## Trypanosoma cruzi Tc00.1047053506221.70 Uncharacterized protein

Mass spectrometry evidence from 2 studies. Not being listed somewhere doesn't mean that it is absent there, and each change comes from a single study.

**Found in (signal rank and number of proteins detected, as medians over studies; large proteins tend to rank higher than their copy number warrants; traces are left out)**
cultured cells [no. 700 of 1900 (1 study)]
trypomastigotes [no. 1800 of 3400 (1 study)]
epimastigotes [no. 3400 of 7500 (1 study)]